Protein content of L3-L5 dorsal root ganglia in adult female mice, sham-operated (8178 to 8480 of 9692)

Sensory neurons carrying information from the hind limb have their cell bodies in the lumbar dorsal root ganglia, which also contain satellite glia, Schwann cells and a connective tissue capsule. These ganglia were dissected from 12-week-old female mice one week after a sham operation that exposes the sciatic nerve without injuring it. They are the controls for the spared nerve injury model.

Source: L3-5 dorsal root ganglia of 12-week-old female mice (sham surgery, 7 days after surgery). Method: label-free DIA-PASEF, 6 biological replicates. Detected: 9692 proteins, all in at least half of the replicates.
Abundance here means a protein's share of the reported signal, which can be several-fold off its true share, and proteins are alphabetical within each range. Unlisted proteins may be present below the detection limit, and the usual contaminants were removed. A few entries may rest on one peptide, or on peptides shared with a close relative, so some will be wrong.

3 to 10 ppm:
Gene	Name
Aass	Alpha-aminoadipic semialdehyde synthase, mitochondrial
Abcc9	ATP-binding cassette sub-family C member 9
Abhd17c	Alpha/beta hydrolase domain-containing protein 17C
Abtb3	Ankyrin repeat- and BTB/POZ domain-containing protein 3
Adcy6	Adenylate cyclase type 6
Adgb	Androglobin
Adgrg2	Adhesion G-protein coupled receptor G2
Adhfe1	Hydroxyacid-oxoacid transhydrogenase, mitochondrial
Aff4	AF4/FMR2 family member 4
Akap1	A-kinase anchor protein 1, mitochondrial
Alkbh7	Alpha-ketoglutarate-dependent dioxygenase alkB homolog 7, mitochondrial
Amh	Muellerian-inhibiting factor
Ankrd13b	Ankyrin repeat domain-containing protein 13B
Aph1b	Gamma-secretase subunit APH-1B
Aplp1	Amyloid beta precursor like protein 1
Apobr	Apolipoprotein B receptor
Arel1	Apoptosis-resistant E3 ubiquitin protein ligase 1
Arid4a	AT-rich interactive domain-containing protein 4A
Armcx5	Armadillo repeat-containing X-linked protein 5
B9d2	B9 domain-containing protein 2
Batf2	Basic leucine zipper transcriptional factor ATF-like 2
Bend6	BEN domain-containing protein 6
Brd8	Bromodomain-containing protein 8
Btk	Tyrosine-protein kinase BTK
C1qtnf1	Complement C1q tumor necrosis factor-related protein 1
Caap1	Caspase activity and apoptosis inhibitor 1
Camta2	Calmodulin-binding transcription activator 2
Castor1/Castor2	Cytosolic arginine sensor for mTORC1 subunit 1
Casz1	Zinc finger protein castor homolog 1
Ccdc137	Coiled-coil domain-containing protein 137
Ccdc28b	Coiled-coil domain-containing protein 28B
Ccdc80	Coiled-coil domain-containing protein 80
Ccdc86	Coiled-coil domain-containing protein 86
Ccnd1	G1/S-specific cyclin-D1
Cdc42ep3	Cdc42 effector protein 3
Cdk10	Cyclin-dependent kinase 10
Cdyl	Chromodomain Y-like protein
Cenpb	Major centromere autoantigen B
Cenpe	Centromere-associated protein E
Cep162	Centrosomal protein of 162 kDa
Chgb	Secretogranin-1
Cibar1	CBY1-interacting BAR domain-containing protein 1
Clec2d	C-type lectin domain family 2 member D
Col6a4	Collagen alpha-4(VI) chain
Col8a2	Collagen alpha-2(VIII) chain
Cpt1b	Carnitine O-palmitoyltransferase 1, muscle isoform
Crispld2	Cysteine-rich secretory protein LCCL domain-containing 2
Cyp4b1/Cyp4x1	Cytochrome P450 4B1
Dact3	Dapper homolog 3
Dcp1b	mRNA-decapping enzyme 1B
Ddc	Aromatic-L-amino-acid decarboxylase
Ddr1	Epithelial discoidin domain-containing receptor 1
Ddx49	Probable ATP-dependent RNA helicase DDX49
Ddx55	ATP-dependent RNA helicase DDX55
Ddx59	Probable ATP-dependent RNA helicase DDX59
Dennd1b	DENN domain-containing protein 1B
Dennd5b	DENN domain-containing protein 5B
Desi1	Desumoylating isopeptidase 1
Dhrsx	Polyprenol dehydrogenase
Dnajc25	DnaJ homolog subfamily C member 25
Dram2	DNA damage-regulated autophagy modulator protein 2
Dtx2	Probable E3 ubiquitin-protein ligase DTX2
Dync2i2	Cytoplasmic dynein 2 intermediate chain 2
E2f4	Transcription factor E2F4
Edrf1	Erythroid differentiation-related factor 1
Eed	Polycomb protein EED
Efcab14	EF-hand calcium-binding domain-containing protein 14
Efcc1	EF-hand and coiled-coil domain-containing protein 1
Eid2	EP300-interacting inhibitor of differentiation 2
Eif1b	Eukaryotic translation initiation factor 1b
Ep300	Histone acetyltransferase p300
Ephb1/Ephb2	Ephrin type-B receptor 1
Erf	ETS domain-containing transcription factor ERF
Eri1	3'-5' exoribonuclease 1
Ess2	Splicing factor ESS-2 homolog
Etnppl	Ethanolamine-phosphate phospho-lyase
Etv6	Transcription factor ETV6
Evc2	Limbin
Fam110b	Protein FAM110B
Fam118a	Protein FAM118A
Fam83f	Protein FAM83F
Fcer1g	High affinity immunoglobulin epsilon receptor subunit gamma
Fgd5	FYVE, RhoGEF and PH domain-containing protein 5
Fhod3	FH1/FH2 domain-containing protein 3
Flt1	Vascular endothelial growth factor receptor 1
Furin	Furin
Fxyd3	FXYD domain-containing ion transport regulator 3
Fzd1	Frizzled-1
Fzr1	Fizzy-related protein homolog
Gabrb1/Gabrb3	Gamma-aminobutyric acid receptor subunit beta-1
Galnt11	Polypeptide N-acetylgalactosaminyltransferase 11
Galnt18	Polypeptide N-acetylgalactosaminyltransferase 18
Galnt7	N-acetylgalactosaminyltransferase 7
Gemin7	Gem-associated protein 7
Gjb2	Gap junction beta-2 protein
Gldc	Glycine dehydrogenase (decarboxylating), mitochondrial
Gprasp3	G protein-coupled receptor associated sorting protein 3
Grm4	Metabotropic glutamate receptor 4
Hapln4	Hyaluronan and proteoglycan link protein 4
Haus7	HAUS augmin-like complex subunit 7
Hdac5	Histone deacetylase 5
Helz2	3'-5' exoribonuclease HELZ2
Herpud1	Homocysteine-responsive endoplasmic reticulum-resident ubiquitin-like domain member 1 protein
Hmga2	High mobility group protein HMGI-C
Hyal2	Hyaluronidase-2
Ice1	Little elongation complex subunit 1
Ifi203	Interferon-activable protein 203
Ift46	Intraflagellar transport protein 46 homolog
Ighv3-6	Ig heavy chain V region 3-6
Iglc2/Iglc3	Ig lambda-2 chain C region
Ing5	Inhibitor of growth protein 5
Irak3	Interleukin-1 receptor-associated kinase 3
Kansl2	KAT8 regulatory NSL complex subunit 2
Kat8	Histone acetyltransferase KAT8
Kcnh7	Voltage-gated inwardly rectifying potassium channel KCNH7
Kcnk1	Potassium channel subfamily K member 1
Kdelr3	ER lumen protein-retaining receptor 3
Klhl42	Kelch-like protein 42
Kmt2d	Histone-lysine N-methyltransferase 2D
Kndc1	Kinase non-catalytic C-lobe domain-containing protein 1
Kti12	Protein KTI12 homolog
Lacc1	Purine nucleoside phosphorylase LACC1
Lcat	Phosphatidylcholine-sterol acyltransferase
Lipt1	Lipoyl amidotransferase LIPT1, mitochondrial
Lipt2	Octanoyl-[acyl-carrier-protein]:protein N-octanoyltransferase LIPT2, mitochondrial
Loxl2	Lysyl oxidase homolog 2
Lrp10	Low-density lipoprotein receptor-related protein 10
Lrp6	Low-density lipoprotein receptor-related protein 6
Lrrc25	Leucine-rich repeat-containing protein 25
Lrrc58	Leucine-rich repeat-containing protein 58
Luzp2	Leucine zipper protein 2
Manbal	Protein MANBAL
Med25	Mediator of RNA polymerase II transcription subunit 25
Med8	Mediator of RNA polymerase II transcription subunit 8
Med9	Mediator of RNA polymerase II transcription subunit 9
Mex3c	RNA-binding E3 ubiquitin-protein ligase MEX3C
Mgat3	Beta-1,4-mannosyl-glycoprotein 4-beta-N-acetylglucosaminyltransferase
Mgme1	Mitochondrial genome maintenance exonuclease 1
Mid1	E3 ubiquitin-protein ligase Midline-1
Mlkl	Mixed lineage kinase domain-like protein
Mmadhc	Cobalamin trafficking protein CblD
Mmp9	Matrix metalloproteinase-9
Mpv17l2	Mpv17-like protein 2
Mrm2	rRNA methyltransferase 2, mitochondrial
Msl1	Male-specific lethal 1 homolog
Mthfs	5-formyltetrahydrofolate cyclo-ligase
Mybpc3	Myosin-binding protein C, cardiac-type
Myct1	Myc target protein 1
Nat14	Probable N-acetyltransferase 14
Ncf2	Neutrophil cytosol factor 2
Ngdn	Neuroguidin
Nin	Ninein
Nktr	NK-tumor recognition protein
Nmnat3	Nicotinamide/nicotinic acid mononucleotide adenylyltransferase 3
Noc2l	Nucleolar complex protein 2 homolog
Nol8	Nucleolar protein 8
Nos1	Nitric oxide synthase 1
Nos1ap	Carboxyl-terminal PDZ ligand of neuronal nitric oxide synthase protein
Nrxn3	
Nsg2	Neuronal vesicle trafficking-associated protein 2
Nsmce1	Non-structural maintenance of chromosomes element 1 homolog
Nsmce2	E3 SUMO-protein ligase NSE2
Oaf	Out at first protein homolog
Orm2	Alpha-1-acid glycoprotein 2
Ostm1	Osteopetrosis-associated transmembrane protein 1
P3h4	Endoplasmic reticulum protein SC65
Pagr1a	PAXIP1-associated glutamate-rich protein 1A
Pan2	PAN2-PAN3 deadenylation complex catalytic subunit Pan2
Pan3	PAN2-PAN3 deadenylation complex subunit Pan3
Pank3	Pantothenate kinase 3
Papss2	Bifunctional 3'-phosphoadenosine 5'-phosphosulfate synthase 2
Paqr5	Membrane progestin receptor gamma
Paqr8	Membrane progestin receptor beta
Parp2	Poly [ADP-ribose] polymerase 2
Paxip1	PAX-interacting protein 1
Pbx1	Pre-B-cell leukemia transcription factor 1
Pbx2	Pre-B-cell leukemia transcription factor 2
Pcdha4/Pcdha7	Protocadherin alpha-4
Pclo	Protein piccolo
Pcnx3	Pecanex-like protein 3
Pde3b	cGMP-inhibited 3',5'-cyclic phosphodiesterase 3B
Pde4c	3',5'-cyclic-AMP phosphodiesterase 4C
Pde8a	High affinity cAMP-specific and IBMX-insensitive 3',5'-cyclic phosphodiesterase 8A
Peli2	E3 ubiquitin-protein ligase pellino homolog 2
Pex2	Peroxisome biogenesis factor 2
Pgk2	Phosphoglycerate kinase 2
Phyhd1	Phytanoyl-CoA dioxygenase domain-containing protein 1
Pigl	N-acetylglucosaminyl-phosphatidylinositol de-N-acetylase
Pigq	Phosphatidylinositol N-acetylglucosaminyltransferase subunit Q
Pknox1/Pknox2	Homeobox protein PKNOX1
Plce1	1-phosphatidylinositol 4,5-bisphosphate phosphodiesterase epsilon-1
Plekhh3	Pleckstrin homology domain-containing family H member 3
Plin1	Perilipin-1
Pnisr	Arginine/serine-rich protein PNISR
Poc5	Centrosomal protein POC5
Polr2f	DNA-directed RNA polymerases I, II, and III subunit RPABC2
Polr3g	DNA-directed RNA polymerase III subunit RPC7
Polr3h	DNA-directed RNA polymerase III subunit RPC8
Ppp2r3c	Serine/threonine-protein phosphatase 2A regulatory subunit B'' subunit gamma
Ppp4r3b	Serine/threonine-protein phosphatase 4 regulatory subunit 3B
Prdm12	PR domain zinc finger protein 12
Prim2	DNA primase large subunit
Prkch	Protein kinase C eta type
Prkd2	Serine/threonine-protein kinase D2
Prrx1/Prrx2	Paired mesoderm homeobox protein 1
Ptov1	Prostate tumor-overexpressed gene 1 protein homolog
Ptpn14	Tyrosine-protein phosphatase non-receptor type 14
Rab30	Ras-related protein Rab-30
Rab38	Ras-related protein Rab-38
Retsat	All-trans-retinol 13,14-reductase
Rfesd	Rieske domain-containing protein
Rgs12	Regulator of G-protein signaling 12
Rgs19	Regulator of G-protein signaling 19
Rhoq	Rho-related GTP-binding protein RhoQ
Rnasel	2-5A-dependent ribonuclease
Rnf135	E3 ubiquitin-protein ligase RNF135
Rnf220	E3 ubiquitin-protein ligase Rnf220
Robo4	Roundabout homolog 4
Rrn3	RNA polymerase I-specific transcription initiation factor RRN3
Rsbn1	Lysine-specific demethylase 9
Rusc1	AP-4 complex accessory subunit RUSC1
Rxfp1	Relaxin receptor 1
S1pr1	Sphingosine 1-phosphate receptor 1
Saa4	Serum amyloid A-4 protein
Sap30bp	SAP30-binding protein
Sdc2	Syndecan-2
Selenok	Selenoprotein K
Senp1	Sentrin-specific protease 1
Serac1	Protein SERAC1
Shh	Sonic hedgehog protein
Slc11a2	Natural resistance-associated macrophage protein 2
Slc25a26	Mitochondrial S-adenosylmethionine carrier protein
Slc26a2	Sulfate transporter
Slc2a13	Proton myo-inositol cotransporter
Slc4a8	Electroneutral sodium bicarbonate exchanger 1
Slc5a6	Sodium-dependent multivitamin transporter
Slc6a9	Sodium- and chloride-dependent glycine transporter 1
Slc7a11	Cystine/glutamate transporter
Slit2	Slit homolog 2 protein
Slitrk1	SLIT and NTRK-like protein 1
Smurf2	E3 ubiquitin-protein ligase SMURF2
Smyd4	Protein-lysine N-methyltransferase SMYD4
Sp1	Transcription factor Sp1
Speg	Striated muscle-specific serine/threonine-protein kinase
Spen	Msx2-interacting protein
Spi1	Transcription factor PU.1
Spice1	Spindle and centriole-associated protein 1
Spint1	Kunitz-type protease inhibitor 1
Spock3	Testican-3
St7	Suppressor of tumorigenicity 7 protein
St7l	Suppressor of tumorigenicity 7 protein-like
Stk31	Serine/threonine-protein kinase 31
Sulf2	Extracellular sulfatase Sulf-2
Supt7l	STAGA complex 65 subunit gamma
Syde1	Rho GTPase-activating protein SYDE1
Tab2	TGF-beta-activated kinase 1 and MAP3K7-binding protein 2
Tada3	Transcriptional adapter 3
Taf1	Transcription initiation factor TFIID subunit 1
Taf2	Transcription initiation factor TFIID subunit 2
Taf6	Transcription initiation factor TFIID subunit 6
Taf9/Taf9b	Transcription initiation factor TFIID subunit 9
Tafazzin	Tafazzin
Tceal1	Transcription elongation factor A protein-like 1
Tesk2	Dual specificity testis-specific protein kinase 2
Tfeb	Transcription factor EB
Thra	Thyroid hormone receptor alpha
Tiam1	Rho guanine nucleotide exchange factor TIAM1
Tma16	Translation machinery-associated protein 16
Tmem106a	Transmembrane protein 106A
Tmem151a	Transmembrane protein 151A
Tmem179	Transmembrane protein 179
Tmem50a	Transmembrane protein 50A
Tmem67	Meckelin
Tmem79	Transmembrane protein 79
Tmod4	Tropomodulin-4
Tnfaip8l2	Tumor necrosis factor alpha-induced protein 8-like protein 2
Tram2	Translocating chain-associated membrane protein 2
Trim14	Tripartite motif-containing protein 14
Trnp1	TMF-regulated nuclear protein 1
Trpm4	Transient receptor potential cation channel subfamily M member 4
Tspan2	Tetraspanin-2
Tspan5	Tetraspanin-5
Tut1	Speckle targeted PIP5K1A-regulated poly(A) polymerase
Twsg1	Twisted gastrulation protein homolog 1
Uhmk1	Serine/threonine-protein kinase Kist
Usp28	Ubiquitin carboxyl-terminal hydrolase 28
Utp23	rRNA-processing protein UTP23 homolog
Utp3	Something about silencing protein 10
Wnt5a	Protein Wnt-5a
Wrap73	WD repeat-containing protein WRAP73
Ypel3	Protein yippee-like 3
Zbp1	Z-DNA-binding protein 1
Zbtb11	Zinc finger and BTB domain-containing protein 11
Zdhhc15	Palmitoyltransferase ZDHHC15
Zdhhc16	Palmitoyltransferase ZDHHC16
Zfp41	Zinc finger protein 41
Zfp82	Zinc finger protein 82
Zfyve28	Lateral signaling target protein 2 homolog
Znf318	Zinc finger protein 318
Znf451	E3 SUMO-protein ligase ZNF451
Znf672	Zinc finger protein 672
Znf687	Zinc finger protein 687
Znrf2	E3 ubiquitin-protein ligase ZNRF2